**Chloride intracellular channel protein (CLIC1) in Cavia porcellus**

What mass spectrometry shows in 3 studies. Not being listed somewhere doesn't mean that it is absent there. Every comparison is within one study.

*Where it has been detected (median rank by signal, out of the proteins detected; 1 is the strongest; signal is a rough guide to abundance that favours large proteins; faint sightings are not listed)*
cochlea; rank 410 of 1300 (1 study)
sclera; rank 1200 of 6100 (1 study)
choroid; rank 1300 of 6700 (1 study)
retina; rank 2400 of 6600 (1 study)

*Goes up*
left ventricle free wall of guinea pig hearts; aortic constriction plus isoproterenol heart failure vs sham control: 1.4-fold (n=4)